Pi4k2a – Phosphatidylinositol 4-kinase type 2-alpha, Mus musculus [Q2TBE6]

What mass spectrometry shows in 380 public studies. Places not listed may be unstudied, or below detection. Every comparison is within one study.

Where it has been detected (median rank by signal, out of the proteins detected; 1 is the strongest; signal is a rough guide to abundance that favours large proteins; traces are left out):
  glomeruli	no. 300 of 9700 (1 study)
  Hepa 1-6 cells	no. 730 of 7800 (1 study)
  nucleus pulposus	no. 760 of 4300 (1 study)
  fetal liver HSPCs	no. 720 of 3800 (1 study)
  MII oocytes	no. 920 of 5200 (3 studies, 910 to 1600)
  full-grown oocytes	no. 980 of 3800 (2 studies, 770 to 1200)
  2-cell embryo	no. 770 of 2200 (1 study)
  MutuDC cells	no. 1300 of 6400 (1 study)
  late 2-cell embryo	no. 1200 of 5200 (2 studies, 830 to 1600)
  muscle stem cells	no. 1400 of 6900 (1 study)
  oocytes	no. 1000 of 3600 (5 studies, 320 to 3100)
  liver-recruited macrophages	no. 1200 of 4600 (1 study)
  bone marrow-derived macrophages	no. 1200 of 5100 (11 studies, middle half 1100 to 1700)
  Hoxb8-derived macrophages	no. 1300 of 5100 (2 studies, 1000 to 1600)
  fibroblasts	no. 1600 of 7900 (1 study)
  late 1-cell embryo	no. 1300 of 5200 (2 studies, 890 to 1800)
  pulmonary artery smooth muscle cells	no. 900 of 2200 (1 study)
  cancer-associated fibroblasts	no. 1400 of 5500 (1 study)
  4-cell embryo	no. 1200 of 3600 (2 studies, 840 to 1500)
  macrophages	no. 1500 of 5500 (2 studies)
  cultured microglia	no. 1700 of 7000 (1 study)
  γδT17 cells	no. 1700 of 6100 (1 study)
  8-cell embryo	no. 1400 of 3900 (2 studies, 1100 to 1600)
  circle of Willis	no. 1400 of 4000 (1 study)
  spinal cord macrophages	no. 2000 of 8400 (1 study)
  1-cell embryo	no. 1100 of 2500 (1 study)
  lung fibroblasts	no. 1900 of 7100 (1 study)
  bone marrow inflammatory monocytes	no. 1900 of 6700 (1 study)
  podocytes	no. 1700 of 5500 (2 studies, 1300 to 2100)
  alveolar macrophages	no. 1500 of 4000 (1 study)
  cortex	no. 2000 of 6700 (1 study)
  primary neurons	no. 2300 of 9200 (1 study)
  KPK cells	no. 1500 of 3700 (1 study)
  bone marrow-derived dendritic cells (Mus musculus with Murine coronavirus)	no. 1200 of 2600 (1 study)
  preosteoclasts	no. 1900 of 5600 (1 study)
  osteoclasts	no. 1500 of 3400 (1 study)
  mini-oocytes	no. 2000 of 6000 (1 study)
  lymph node fibroblastic reticular cells	no. 1300 of 2800 (1 study)
  gonadal white adipocytes	no. 2200 of 7600 (1 study)
  MIN6 cells	no. 1900 of 5600 (2 studies, 1800 to 2100)
  blood myeloid cells	no. 2100 of 6000 (1 study)
  peritoneal macrophages	no. 2200 of 6800 (1 study)
  C2C12 myotubes	no. 1600 of 3600 (3 studies, 1400 to 1700)
  mast cells	no. 2200 of 6600 (1 study)
  C2C12 cells	no. 2300 of 7200 (1 study)
  BV-2 cells	no. 2000 of 5300 (2 studies, 1400 to 2600)
  hippocampal neurons	no. 2300 of 7300 (2 studies, 2100 to 2600)
  thalamus	no. 2600 of 8800 (1 study)
  epididymal white adipose tissue	no. 2200 of 6200 (3 studies, 1800 to 4400)
  cortical astrocytes	no. 2300 of 6500 (1 study)
  pericytes	no. 2000 of 5000 (1 study)
  oocytes and preimplantation embryos	no. 1500 of 2600 (1 study)
  KP-1 cells	no. 1700 of 3600 (1 study)
  hepatocytes	no. 2400 of 7100 (2 studies, 1900 to 3000)
  tendon	no. 1700 of 3600 (1 study)
  splenic red pulp macrophages	no. 2300 of 6400 (1 study)
  LLC cells	no. 2200 of 5500 (1 study)
  Neuro-2a cells	no. 2500 of 6900 (3 studies, 2300 to 3600)
  bone marrow-derived dendritic cells	no. 1600 of 2900 (2 studies, 1200 to 2000)
  B16 cells	no. 2200 of 5600 (1 study)
  immortalized bone marrow-derived macrophages	no. 2000 of 4400 (5 studies, 1200 to 3000)
  cardiomyocytes	no. 2300 of 5800 (2 studies, 2100 to 2500)
  muscle-tendon junction	no. 1800 of 3400 (1 study)
  activated B cells	no. 2700 of 7800 (2 studies, 2600 to 2800)
  brain endothelial cells	no. 2600 of 7200 (1 study)
  gastric epithelial cells	no. 2100 of 4400 (1 study)
  heart left ventricle	no. 2200 of 5100 (2 studies, 1700 to 2800)
  ML-1 cells	no. 2700 of 7000 (1 study)
  dorsal root ganglion	no. 2900 of 7900 (3 studies, 1800 to 3200)
  N9 microglia	no. 2600 of 6300 (1 study)
  pancreatic islets	no. 2800 of 7200 (4 studies, 960 to 2900)
  NSC-34 cells	no. 2600 of 6300 (1 study)
  soleus muscle	no. 2300 of 4900 (2 studies, 2100 to 2500)
  nucleus accumbens	no. 2400 of 5400 (1 study)
  colon epithelium (Mus musculus with Citrobacter rodentium)	no. 2700 of 6300 (1 study)
  kidney tubules	no. 2600 of 6100 (2 studies, 2600 to 2700)
  forebrain	no. 3000 of 7600 (1 study)
  right ventricle	no. 2400 of 4800 (2 studies, 1600 to 3200)
  brain	no. 2700 of 6000 (25 studies, middle half 2500 to 3200)
  spermatogonia	no. 3000 of 7300 (1 study)
  IMG microglial cells	no. 3100 of 7700 (2 studies, 3000 to 3200)
  peritoneal mast cells	no. 2400 of 4700 (1 study)
  forebrain excitatory neurons	no. 2400 of 4700 (1 study)
  embryonic fibroblasts	no. 2900 of 6400 (17 studies, middle half 2600 to 3300)
  testis	no. 3300 of 8400 (3 studies, 2200 to 5000)
  skin fibroblasts	no. 2700 of 5400 (1 study)
  blastocyst	no. 2600 of 5100 (2 studies, 2300 to 3000)
  hepatoma cells	no. 3400 of 8600 (1 study)
  kidney	no. 3000 of 6600 (13 studies, middle half 2900 to 3500)
  RAW264.7 cells	no. 2700 of 5100 (4 studies, 530 to 3000)
  immortalized macrophages	no. 2700 of 4900 (1 study)
  pancreatic cancer cells	no. 3200 of 7100 (1 study)
  tenocytes	no. 3000 of 6200 (1 study)
  NIH-3T3 cells	no. 3000 of 6200 (4 studies, 2700 to 3800)
  spinal cord stem cell cultures	no. 3400 of 7700 (1 study)
  striatum	no. 3000 of 6100 (6 studies, 2600 to 4600)
  skeletal muscle	no. 2400 of 3800 (3 studies, 2200 to 4600)
  cultured hippocampal neurons	no. 2600 of 4400 (1 study)
  lung tumor	no. 2900 of 5500 (1 study)
  hippocampus	no. 3000 of 5900 (18 studies, middle half 2600 to 3300)
  spleen B cells	no. 3000 of 5900 (2 studies, 2600 to 3400)
  hypothalamus	no. 3100 of 6300 (5 studies, 2200 to 3600)
  primary myoblasts	no. 3000 of 6000 (1 study)
  prefrontal cortex	no. 3000 of 5600 (4 studies, 2700 to 4200)
  mIMCD-3 cells	no. 2800 of 5100 (2 studies, 2600 to 3100)
  lung	no. 3300 of 7000 (9 studies, middle half 2500 to 3700)
  Y1 cells	no. 2400 of 3400 (1 study)
  cerebral cortex	no. 3400 of 6900 (6 studies, 2700 to 4700)
  mesangial cells	no. 2400 of 3500 (1 study)
  visceral adipose tissue	no. 3800 of 8700 (1 study)
  microglia	no. 3200 of 6100 (6 studies, 400 to 5300)
  paw skin	no. 3400 of 6900 (2 studies, 3300 to 3400)
  GT1-7 cells	no. 2500 of 3700 (1 study)
  cardiac outflow tract	no. 3200 of 6200 (1 study)
  heart	no. 3100 of 5900 (4 studies, 2600 to 3700)
  cerebellum	no. 3300 of 6600 (5 studies, 3100 to 4000)
  muscle	no. 2500 of 3500 (1 study)
  AML12 cells	no. 3200 of 5800 (2 studies, 2800 to 3500)
  skin	no. 3100 of 5400 (2 studies, 1800 to 4400)
  peritoneal exudate cells	no. 2900 of 4700 (1 study)
  T-cell blasts	no. 2700 of 4100 (1 study)
  thoracic aorta	no. 3700 of 7900 (1 study)
  liver	no. 3200 of 5900 (44 studies, middle half 2900 to 3600)
  J774A.1 cells	no. 3200 of 5900 (1 study)
  retina	no. 3200 of 5900 (4 studies, 2000 to 3700)
  LM3 cells	no. 3200 of 5800 (1 study)
  spleen	no. 3800 of 8200 (4 studies, 3000 to 3900)
  AML cells	no. 3200 of 5600 (1 study)
  reprogrammed hepatocytes	no. 2700 of 3800 (1 study)
  embryonic stem cells	no. 3200 of 5500 (16 studies, middle half 3000 to 3500)
  ovary	no. 3600 of 6900 (2 studies, 2600 to 4600)
  small cell lung cancer cells	no. 3400 of 5700 (1 study)
  left ventricle	no. 3100 of 4800 (3 studies, 1400 to 3200)
  subcutaneous adipose tissue	no. 4200 of 8700 (1 study)
  cortical neurons (Mus musculus with West Nile virus)	no. 3100 of 4800 (1 study)
  sciatic nerve	no. 3800 of 7100 (2 studies, 3600 to 3900)
  CLU177 cells	no. 2900 of 4100 (1 study)
  B cells	no. 3700 of 6800 (2 studies, 3500 to 3900)
  stomach	no. 4000 of 7700 (3 studies, 3600 to 5100)
  cortical neurons	no. 3700 of 6500 (4 studies, 3400 to 3900)
  liver sinusoidal endothelial cells	no. 3700 of 6500 (1 study)
  colon epithelial cells	no. 3800 of 6800 (3 studies, 2600 to 4500)
  subcutaneous white adipose tissue	no. 3600 of 6100 (3 studies, 3200 to 3700)
  neural retina	no. 3600 of 6200 (2 studies, 3600 to 3700)
  kidney glomerulus	no. 4300 of 8800 (1 study)
  calvaria	no. 3100 of 4600 (1 study)
  BMA3.1A7 cells	no. 3400 of 5500 (1 study)
  gonadal adipose tissue	no. 3700 of 6400 (1 study)
  pancreatic cancer organoids	no. 3300 of 5100 (1 study)
  embryonic cerebral cortex	no. 3700 of 6200 (2 studies, 3400 to 3900)
  small intestine epithelium	no. 3300 of 4900 (1 study)
  MEF cells	no. 3400 of 5100 (1 study)
  round spermatids	no. 4000 of 7000 (1 study)
  brown adipose tissue	no. 3700 of 6000 (4 studies, 3100 to 3900)
  midbrain	no. 3400 of 5100 (1 study)
  Ba/F3 cells	no. 3400 of 4900 (1 study)
  diaphragm	no. 3800 of 6100 (1 study)
  colon	no. 4600 of 8800 (3 studies, 650 to 7000)
  neocortex	no. 3500 of 5100 (1 study)
  CD8+ T cells	no. 4100 of 7100 (7 studies, 2700 to 5100)
  MH22a cells	no. 3900 of 6300 (1 study)
  Th2 cells	no. 4200 of 7200 (2 studies, 3500 to 4900)
  T cells	no. 4300 of 7400 (1 study)
  cytotoxic T cells	no. 4200 of 6800 (3 studies, 4000 to 4200)
  pancreas	no. 4400 of 7400 (2 studies, 4200 to 4500)
  B16-F10 cells	no. 4400 of 7400 (1 study)
  glomerulus	no. 4000 of 6200 (4 studies, 2100 to 4400)
  spermatocytes	no. 4300 of 7000 (1 study)
  thymus	no. 4600 of 7900 (2 studies, 4300 to 4800)
  small intestine	no. 4300 of 6900 (1 study)
  lung adenocarcinoma cells	no. 3800 of 5500 (1 study)
  bone marrow	no. 4500 of 7600 (2 studies, 3900 to 5100)
  jejunum	no. 4600 of 7600 (2 studies, 3800 to 5500)
  ileum	no. 4200 of 6100 (1 study)
  proximal colon	no. 4100 of 5900 (1 study)
  posterior presomitic mesoderm	no. 4600 of 7400 (1 study)
  embryo head	no. 4600 of 7400 (1 study)
  hematopoietic progenitor cells	no. 4400 of 6600 (1 study)
  adipose tissue	no. 4400 of 6500 (1 study)
  CD4+ T cells	no. 4600 of 7100 (3 studies, 4400 to 5200)
  femur	no. 4300 of 6200 (1 study)
  large intestine	no. 4700 of 7300 (1 study)
  somites	no. 5000 of 7800 (1 study)
  anterior presomitic mesoderm	no. 5100 of 7800 (1 study)
  intestine	no. 5100 of 7800 (2 studies, 4800 to 5400)
  mammary xenograft tumor (Homo sapiens with Mus musculus)	no. 5300 of 8100 (1 study)
  blood progenitor cells	no. 5700 of 8300 (1 study)

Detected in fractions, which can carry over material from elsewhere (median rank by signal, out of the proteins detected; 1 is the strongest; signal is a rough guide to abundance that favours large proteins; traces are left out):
  RAW264.7 cells, phagosomes	no. 230 of 2800 (1 study)
  B16-F1 cells, extracellular vesicles	no. 240 of 1500 (1 study)
  bone marrow-derived macrophages, phagosomes	no. 310 of 2100 (1 study)
  B16-F1R2 cells, extracellular vesicles	no. 270 of 1500 (1 study)
  B16-F10 cells, extracellular vesicles	no. 280 of 1500 (1 study)
  bone marrow-derived dendritic cells, phagosomes	no. 600 of 2300 (1 study)
  bone marrow, membranes	no. 1400 of 8500 (1 study)
  brain, membranes	no. 1100 of 4300 (2 studies, 1000 to 1100)
  cerebral cortex, synaptoneurosomes	no. 2400 of 8600 (1 study)

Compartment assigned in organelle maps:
  lysosome	E14TG2a cells

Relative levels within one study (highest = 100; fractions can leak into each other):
  4-cell embryo 100, 8-cell embryo 96, late 2-cell embryo 93, MII oocytes 90, down to blastocyst 44
  cultured microglia 100, BV-2 cells 48, microglia 8
  brain 100, lung 76, stomach 69, subcutaneous white adipose tissue 66, down to large intestine 43
  dorsal root ganglion 100, paw skin 73, dorsal spinal cord 52, sciatic nerve 37
  fractions of 4T1 cells: blebbisomes 100, large extracellular vesicles 62, small extracellular vesicles 58, 2800 g pellet 56, down to motile vesicles 31

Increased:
  LPS (48 h) vs untreated, wild type [bone marrow-derived macrophages from mice]: 7.2× (n=3)
  CYLD-deficient vs wild-type, day 3 of reprogramming [mouse embryonic fibroblasts and early iPSC colonies during reprogramming with Yamanaka factors]: 1.6× (n=3)
  2iL to serum/LIF for 7 days vs 2iL [mouse E14Tg2a embryonic stem cells]: 1.5× (n=3)
  Pam3CSK4 (100 ng/mL, 6 h) vs untreated [immortalized bone-marrow-derived macrophages from mice]: 3.1× (n=3)
  extracellular Kdo2-lipid A (1 ng/mL, 24 h) vs untreated [immortalized bone-marrow-derived macrophages from mice]: 1.7× (n=3)
  transfected Kdo2-lipid A (1 ng/mL, 24 h) vs untreated [immortalized bone-marrow-derived macrophages from mice]: 1.8× (n=3)
  Pam3CSK4 priming then transfected Kdo2-lipid A vs untreated [immortalized bone-marrow-derived macrophages from mice]: 3× (n=3)
  Pam3CSK4 priming then transfected lipid IVa vs untreated [immortalized bone-marrow-derived macrophages from mice]: 2.3× (n=3)
  sepsis-associated acute kidney injury vs sepsis without kidney injury, both 24 h after LPS [kidney of adult male C57BL/6 mice]: 2.1× (n=6)
  AML1-ETO-driven vs MLL-AF9-driven leukemia [leukemia stem cell-enriched GFP+Kit+ bone marrow cells from mice transplanted with LSK cells transduced with an oncogene]: 3.5× (n=4)
  hepatocyte Tsc1 knockout with RagA GTP vs wild type [livers of adult female mice after 24 h fasting]: 1.4× (n=4)
  liver-specific Lonp1 knockout vs wild type [liver of mice]: 1.5× (n=3)
  hepatocyte-specific Atg7 knockout vs control [cytoplasmic fraction of livers from 3-month-old C57BL/6 mice]: 1.7×
  hepatocyte Atg7 knockout with p62 S351A vs control [cytoplasmic fraction of livers from 3-month-old C57BL/6 mice]: 1.5×
  32 °C vs 37 °C, both in 350 mOsm/l medium [quiescent primary lung fibroblasts from mice, grown to confluence in culture]: 1.3× (n=2)
  APP NL-G-F knock-in vs wild type, 12 months old [CD11b-positive microglia isolated from cerebrum of mice]: 1.9× (n=3)
  postnatal day 5 vs day 2 [oocytes isolated from mouse ovaries]: 3.4× (n=6)
  zygotene vs leptotene spermatocytes [sorted male germ cells from mouse testis]: 2× (n=3)
  4 weeks vs 1 week of age [spleen of C57BL/6J mice]: 1.8× (n=10)
  hypoxia vs normoxia, wild type [murine T cells]: 2.1× (n=4)
  human aromatase overexpression (AROM+) vs wild type [testis of 11-month-old male mice]: 3.6× (n=3)
  high-fat diet vs control diet [visceral white adipose tissue of adult male C57BL/6 mice]: 2.2× (n=6)

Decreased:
  anti-IgM + anti-CD40 + IL-4 (40 h) vs naive [B cells purified from lymph nodes of adult C57BL/6 mice]: 1.6× (n=3)
  blastocyst vs full-grown oocyte [blastocysts from C57BL/6J female x PWK/PhJ male mice, cultured in vitro from 8-cell embryos vs full-grown oocytes of C57BL/6J female mice]: 6.7× (n=2)
  Rbm20 R636Q knock-in vs wild type [NP-40 soluble fraction of left ventricles of 14-17 week old mice]: 1.3× (n=6)
  extracellular lipid IVa vs extracellular Kdo2-lipid A (1 ng/mL, 24 h) [immortalized bone-marrow-derived macrophages from mice]: 1.9× (n=3)
  LPS (6 h) vs untreated [immortalized mouse macrophages (wild type)]: 1.8× (n=3)
  LPS (24 h) vs untreated [immortalized mouse macrophages (wild type)]: 1.6× (n=3)
  LPS (6 h) vs untreated, in MARCKS knockout cells [immortalized mouse macrophages with CRISPR MARCKS knockout]: 1.8× (n=3)
  DEN-induced tumor vs saline-treated liver [mitochondria isolated from liver of adult C3H/HeJ mice]: 1.9× (n=8)
  CDAHFD vs regular chow [liver of mice]: 1.6× (n=6)
  high-fat diet vs normal chow diet [liver of mice]: 1.5× (n=8)
  4F mini-oocytes (day 21) vs in vivo fully grown oocytes [oocyte-like cells (mini-oocytes) induced in culture from mouse embryonic stem cells vs fully grown oocytes collected from ovaries of mice]: 2.1× (n=3)
  8F mini-oocytes (day 21) vs in vivo fully grown oocytes [oocyte-like cells (mini-oocytes) induced in culture from mouse embryonic stem cells vs fully grown oocytes collected from ovaries of mice]: 1.6× (n=3)

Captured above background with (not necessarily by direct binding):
  LysoTag lysosome IP vs mock IP, wild-type VPS35 [anti-HA pull-downs from immortalized mouse embryonic fibroblasts]: 11× (n=6)
  LysoTag lysosome IP vs mock IP, VPS35 D620N [anti-HA pull-downs from immortalized mouse embryonic fibroblasts]: 12× (n=6)
  LysoTag lysosome IP vs mock IP [anti-HA pull-downs from homozygous VPS35 D620N knock-in mouse embryonic fibroblasts]: 7.6× (n=6)
  hydroxylamine-treated vs no-hydroxylamine control, untreated cells [acyl-biotin exchange pull-downs from immortalized mouse bone marrow-derived macrophages]: 22× (n=3)
  hydroxylamine-treated vs no-hydroxylamine control, LPS-stimulated cells [acyl-biotin exchange pull-downs from immortalized mouse bone marrow-derived macrophages]: 22× (n=3)
  LysoTag (L+) lysosome IP vs control (L-) IP [lysosome immunoprecipitates from liver of adult mice]: 100× (n=3)
  TMEM192-3xHA anti-HA LysoIP vs untagged background, cells without human APOE [anti-HA lysosome immunoprecipitates from mouse Neuro-2a neuroblastoma cells]: 9.6× (n=3)
  TMEM192-3xHA anti-HA LysoIP vs untagged background, cells expressing human APOE3 [anti-HA lysosome immunoprecipitates from mouse Neuro-2a neuroblastoma cells]: 19× (n=3)
  TMEM192-3xHA anti-HA LysoIP vs untagged background, cells expressing human APOE4 [anti-HA lysosome immunoprecipitates from mouse Neuro-2a neuroblastoma cells]: 9.8× (n=3)

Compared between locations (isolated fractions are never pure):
  MoVes vs small EVs [extracellular vesicles from mouse 4T1 breast cancer cells]: 1.6× lower (n=3)
  MoVes vs large EVs [extracellular vesicles from mouse 4T1 breast cancer cells]: 2.3× lower (n=3)
  dorsal spinal cord vs dorsal root ganglia [Mus musculus]: 1.8× lower (n=6)
  mesangial cells vs endothelial cells [Mus musculus]: 1.9× higher (n=5)
  sorted mast cells vs total peritoneal exudate cells [Mus musculus]: 2.2× higher (n=6)
  podocytes vs endothelial cells [Mus musculus]: 2.7× higher (n=5)
  exosomes vs parental cell lysate [Mus musculus T-cell blasts]: 3.3× higher (n=3)

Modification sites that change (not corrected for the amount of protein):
  S462 phosphorylation (Q2TBE6): insulin stimulation vs no insulin, both untreated [3T3-L1 adipocytes differentiated in culture from fibroblasts]: 2.4× higher (n=4)
  S462 phosphorylation (Q2TBE6): insulin (100 nM, 10 min) vs no insulin, in control cells [mouse 3T3-L1 adipocytes differentiated in culture]: 2× higher (n=6)
  S462 phosphorylation (Q2TBE6): Ybx1 shRNA knockdown vs non-targeting shRNA [mouse Ba/F3 pro-B cells expressing JAK2 V617F]: 2.2× lower (n=4)
  S462 phosphorylation (Q2TBE6): HBSS starvation (1 h) vs fed DMEM, in ULK1-re-expressing cells [ULK1/ULK2 double knockout mouse embryonic fibroblasts]: 4.3× lower (n=5)
  S462 phosphorylation (Q2TBE6): 4OHT induction of cRAF-ErT2 (2 h) vs non-induced, both with DMSO [Erk1-knockout, Erk2-null mouse embryonic stem cells expressing analogue-sensitive Erk2 Q103A and inducible cRAF-ErT2]: 1.4× higher (n=3)
  S462 phosphorylation (Q2TBE6): long-acting glucagon analogue vs vehicle, chow diet [liver of mice]: 2.2× higher (n=4)
  S462 phosphorylation (Q2TBE6): Fgfr2 lacking exon 18 overexpression vs GFP [mouse NMuMG mammary epithelial cells stably expressing the indicated construct]: 2.7× higher (n=4)
  S462 phosphorylation (Q2TBE6): Fgfr2 lacking exon 18 vs full-length Fgfr2 [mouse NMuMG mammary epithelial cells stably expressing the indicated construct]: 1.9× higher (n=4)
  S462 phosphorylation (Q2TBE6): Fgfr2 lacking exon 18 fused to Bicc1 vs full-length Fgfr2 fused to Bicc1 [mouse NMuMG mammary epithelial cells stably expressing the indicated construct]: 2.1× higher (n=3)
  S464 phosphorylation (Q2TBE6): 4OHT induction of cRAF-ErT2 (2 h) vs non-induced, both with DMSO [Erk1-knockout, Erk2-null mouse embryonic stem cells expressing analogue-sensitive Erk2 Q103A and inducible cRAF-ErT2]: 1.7× higher (n=3)
  S468 phosphorylation (Q2TBE6): pilocarpine-induced status epilepticus vs mock treatment, both 24 h after, diazepam given to both [hippocampus of adult male C57BL/6N mice]: 1.4× higher (n=4)
  S47 phosphorylation (Q2TBE6): insulin (100 nM, 10 min) vs no insulin, in control cells [mouse 3T3-L1 adipocytes differentiated in culture]: 2.3× lower (n=6)
  S47 phosphorylation (Q2TBE6): insulin (100 nM, 10 min) vs no insulin, in dexamethasone-treated cells [mouse 3T3-L1 adipocytes differentiated in culture]: 1.6× lower (n=4)
  S47 phosphorylation (Q2TBE6): insulin (100 nM, 10 min) vs no insulin, in MPQ-treated cells [mouse 3T3-L1 adipocytes differentiated in culture]: 2.3× lower (n=4)
  S47 phosphorylation (Q2TBE6): insulin (100 nM, 10 min) vs no insulin, in antimycin A-treated cells [mouse 3T3-L1 adipocytes differentiated in culture]: 1.7× lower (n=4); this study has 2 more such comparisons
  S47 phosphorylation (Q2TBE6): 1-NM-PP1 vs DMSO pretreatment, both with 4OHT induction [Erk1-knockout, Erk2-null mouse embryonic stem cells expressing analogue-sensitive Erk2 Q103A and inducible cRAF-ErT2]: 1.4× lower (n=3)
  S5 and/or S9 phosphorylation (Q2TBE6): P301S (PS19) tauopathy model vs wild type [brain (anterior left hemisphere) of mice]: 1.5× higher (n=4)
  S51 phosphorylation (Q2TBE6): insulin stimulation vs no insulin, both untreated [3T3-L1 adipocytes differentiated in culture from fibroblasts]: 3.8× higher (n=4)
  S51 phosphorylation (Q2TBE6): insulin (100 nM, 10 min) vs no insulin, in control cells [mouse 3T3-L1 adipocytes differentiated in culture]: 5.3× higher (n=6)
  S51 phosphorylation (Q2TBE6): insulin (100 nM, 10 min) vs no insulin, in dexamethasone-treated cells [mouse 3T3-L1 adipocytes differentiated in culture]: 5.5× higher (n=4)
  S51 phosphorylation (Q2TBE6): insulin (100 nM, 10 min) vs no insulin, in TNF-treated cells [mouse 3T3-L1 adipocytes differentiated in culture]: 3× higher (n=4)
  S51 phosphorylation (Q2TBE6): insulin (100 nM, 10 min) vs no insulin, in MPQ-treated cells [mouse 3T3-L1 adipocytes differentiated in culture]: 4.5× higher (n=4); this study has 4 more such comparisons
  S51 phosphorylation (Q2TBE6): JAK2 V617F vs wild-type JAK2, both untreated [mouse Ba/F3 pro-B cells expressing JAK2]: 2.1× higher (n=4)
  S51 phosphorylation (Q2TBE6): EPO vs untreated, wild-type JAK2 [mouse Ba/F3 pro-B cells expressing JAK2]: 1.9× higher (n=4)
  S51 phosphorylation (Q2TBE6): quizartinib (24 h) vs untreated [mouse Ba/F3 cells expressing FLT3-ITD with the insertion in the juxtamembrane domain]: 2.1× lower (n=4)
  S51 phosphorylation (Q2TBE6): HBSS starvation (1 h) vs fed DMEM, in ULK1-re-expressing cells [ULK1/ULK2 double knockout mouse embryonic fibroblasts]: 1.6× lower (n=5)
  S51 phosphorylation (Q2TBE6): 4OHT induction of cRAF-ErT2 (2 h) vs non-induced, both with DMSO [Erk1-knockout, Erk2-null mouse embryonic stem cells expressing analogue-sensitive Erk2 Q103A and inducible cRAF-ErT2]: 1.5× higher (n=3)
  S51 phosphorylation (Q2TBE6): 1-NM-PP1 vs DMSO pretreatment, both with 4OHT induction [Erk1-knockout, Erk2-null mouse embryonic stem cells expressing analogue-sensitive Erk2 Q103A and inducible cRAF-ErT2]: 1.6× lower (n=3)
  S9 phosphorylation (Q2TBE6): BCNU and auranofin (2 h) vs untreated, both stimulated with insulin [3T3-L1 adipocytes differentiated in culture from fibroblasts]: 3× higher (n=4)
  S9 phosphorylation (Q2TBE6): insulin (100 nM, 10 min) vs no insulin, in control cells [mouse 3T3-L1 adipocytes differentiated in culture]: 3.2× higher (n=6)
  S9 phosphorylation (Q2TBE6): insulin (100 nM, 10 min) vs no insulin, in dexamethasone-treated cells [mouse 3T3-L1 adipocytes differentiated in culture]: 4× higher (n=4)
  S9 phosphorylation (Q2TBE6): chronic insulin vs untreated, both insulin-stimulated [mouse 3T3-L1 adipocytes differentiated in culture]: 2.7× lower (n=4)
  S9 phosphorylation (Q2TBE6): antimycin A vs untreated, both insulin-stimulated [mouse 3T3-L1 adipocytes differentiated in culture]: 2.2× lower (n=4)
  S9 phosphorylation (Q2TBE6): HBSS starvation (1 h) vs fed DMEM, in ULK1-re-expressing cells [ULK1/ULK2 double knockout mouse embryonic fibroblasts]: 2.2× lower (n=5)
  Y465 phosphotyrosine (Q2TBE6): Fgfr2 lacking exon 18 vs full-length Fgfr2 [mouse NMuMG mammary epithelial cells stably expressing the indicated construct]: 1.7× lower (n=3)